## Lipids detected in canine MDCK kidney epithelial cells

Madin-Darby canine kidney (MDCK) cells are a kidney tubule epithelial line that forms primary cilia. These control cells were profiled as the reference for cells with altered levels or ciliary targeting of Exoc5, an exocyst subunit needed for ciliogenesis. This panel captures complex and neutral lipids measured in positive ion mode.

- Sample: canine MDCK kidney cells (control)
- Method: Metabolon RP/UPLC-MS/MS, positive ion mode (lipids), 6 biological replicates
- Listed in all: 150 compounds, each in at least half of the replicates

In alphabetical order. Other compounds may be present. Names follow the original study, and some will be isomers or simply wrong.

name,found_in
6-Keto-prostaglandin F1alpha,6/6
alpha-Tocopherol,6/6
Arachidonic acid,6/6
Bilirubin,6/6
CAR 15:0 (tentative),5/6
CAR 16:0,6/6
CAR 16:1 (tentative),6/6
CAR 17:0 (tentative),6/6
CAR 18:0,6/6
CAR 18:1,6/6
CAR 20:0 (tentative),6/6
CAR 20:1 (tentative),6/6
CAR 22:0 (tentative),6/6
CAR 22:1 (tentative),5/6
CAR 24:0 (tentative),6/6
CAR 24:1 (tentative),6/6
CAR 26:0 (tentative),6/6
CAR 26:1 (tentative),6/6
Cer 18:0;O2/16:0,6/6
Cer 18:0;O2/18:0 (tentative),6/6
Cer 18:0;O3/16:0,6/6
Cer 18:1;O2/16:0,6/6
Cer 18:1;O2/18:0 (tentative),6/6
Cer 18:2;O2/16:0 (tentative),6/6
Cer 18:2;O2/18:0 (tentative),6/6
Cer 18:2;O2/22:0 (tentative),6/6
Cer 20:1;O2/20:0 (tentative),6/6
Cer 32:1;O2 (tentative),6/6
Cer 35:1;O2 (tentative),6/6
Cer 38:1;O2 (tentative),6/6
Cer 40:2;O2 (tentative),6/6
Cer 42:3;O2 (tentative),6/6
Cholesterol,6/6
"cis-3,4-Methyleneheptanoylcarnitine",6/6
DG 16:0_18:1 (tentative),6/6
DG 16:0_18:2 (tentative),6/6
DG 16:0_20:4 (tentative),6/6
DG 18:0/20:4 (tentative),6/6
DG 18:0_18:2 (tentative),6/6
DG 18:1_18:1 (tentative),6/6
DG 18:1_18:2,6/6
DG 18:1_20:4 (tentative),6/6
Docosahexaenoylcholine,6/6
Heme,6/6
Heptadecanoyl ethanolamide (tentative),6/6
HexCer 18:1;O2/16:0,6/6
HexCer 18:1;O2/18:0,6/6
HexCer 18:1;O2/24:1;OH (tentative),6/6
LacCer 18:1;O2/16:0,6/6
LacCer 18:1;O2/18:0 (tentative),6/6
LacCer 18:1;O2/22:0 (tentative),6/6
LacCer 18:1;O2/24:1 (tentative),6/6
LPC 16:0,6/6
LPC 18:0,6/6
LPC 18:2,6/6
LPC 24:0,6/6
LPC 26:0 (tentative),6/6
LPC P-16:0 (tentative),6/6
LPE 16:0,6/6
LPE 18:0,6/6
LPE 18:2 (tentative),6/6
LPE P-16:0 (tentative),6/6
LPE P-18:0 (tentative),6/6
LPE P-18:1 (tentative),6/6
LPG 18:1 (tentative),6/6
LPI 18:0,6/6
LPI 20:4 (tentative),6/6
LPS 18:0 (tentative),6/6
LPS 18:1,6/6
Oleoyl ethanolamide,6/6
Oleoylcholine,6/6
Palmitoleoyl ethanolamide (tentative),6/6
Palmitoyl ethanolamide,6/6
Palmitoylcholine,6/6
PC 14:0/16:0,6/6
PC 14:0/20:4 (tentative),6/6
PC 16:0/16:0,6/6
PC 16:0/16:1 (tentative),6/6
PC 16:0/18:0,6/6
PC 16:0/18:1,6/6
PC 16:0/18:2,6/6
PC 16:0/20:4,6/6
PC 16:0/22:6,6/6
PC 18:0/18:1,6/6
PC 18:0/20:4,6/6
PC 18:0/22:6,6/6
PC 18:1/22:6 (tentative),6/6
PC P-16:0/16:1 (tentative),6/6
PC P-16:0/18:1 (tentative),6/6
PE 16:0/18:1,6/6
PE 16:0/20:4 (tentative),6/6
PE 16:0/22:6 (tentative),6/6
PE 16:0_16:0 (tentative),6/6
PE 18:0/18:1,6/6
PE 18:0/20:4,6/6
PE 18:0/22:6 (tentative),6/6
PE 18:1/20:4 (tentative),6/6
PE 18:1_18:1,6/6
PE P-16:0/18:1 (tentative),6/6
PE P-16:0/18:2 (tentative),6/6
PE P-16:0/20:4 (tentative),6/6
PE P-18:0/18:1,6/6
PE P-18:0/18:2 (tentative),6/6
PE P-18:0/20:4 (tentative),6/6
PE-Cer 18:1;O2/16:0,6/6
Phytosphingosine,6/6
PI 16:0/18:1 (tentative),6/6
PI 16:0/20:4 (tentative),6/6
PI 18:0/18:1 (tentative),6/6
PI 18:0/18:2,6/6
PI 18:0/20:4,6/6
PS 18:0_18:1,6/6
Retinol,6/6
SM 18:0;O2/14:0 (tentative),6/6
SM 18:0;O2/16:0 (tentative),6/6
SM 18:0;O2/22:0 (tentative),6/6
SM 18:1;O2/14:0 or SM 16:1;O2/16:0 (tentative),6/6
SM 18:1;O2/18:0,6/6
SM 18:1;O2/18:1 or SM 18:2;O2/18:0,6/6
SM 18:1;O2/22:0 (tentative),6/6
SM 18:1;O2/22:1 or SM 18:2;O2/22:0 or SM 16:1;O2/24:1 (tentative),6/6
SM 18:1;O2/23:0 (tentative),6/6
SM 18:1;O2/24:0,6/6
SM 18:1;O2/24:1 or SM 18:2;O2/24:0 (tentative),6/6
SM 18:2;O2/16:0 or SM 18:1;O2/16:1 (tentative),6/6
SM 18:2;O2/23:1 (tentative),6/6
SM 18:2;O2/24:2 (tentative),6/6
SM 31:1;O2 (tentative),6/6
SM 32:2;O2 (tentative),6/6
SM 33:1;O2 (tentative),6/6
SM 33:2;O2 (tentative),6/6
SM 34:1;O2,6/6
SM 35:1;O2,6/6
SM 36:0;O2 (tentative),6/6
SM 37:1;O2 (tentative),6/6
SM 38:0;O2 (tentative),6/6
SM 38:1;O2 (tentative),6/6
SM 38:2;O2 (tentative),6/6
SM 39:1;O2 (tentative),6/6
SM 39:2;O2 (tentative),6/6
SM 40:3;O2 (tentative),6/6
SM 41:2;O2 (tentative),6/6
SM 42:3;O2 (tentative),6/6
SM 43:1;O2 (tentative),6/6
SPB 16:0;O2 (tentative),6/6
SPB 16:1;O2 (tentative),6/6
SPH 17:1;O2,6/6
Sphinganine,6/6
Sphingosine,6/6
Stearoyl ethanolamide,6/6

Membrane phospholipids dominate the list: phosphatidylcholines and phosphatidylethanolamines including plasmalogen forms, together with many sphingomyelins, ceramides, hexosyl- and lactosylceramides. Long-chain acylcarnitines up to 26 carbons point to fatty acid transport for oxidation.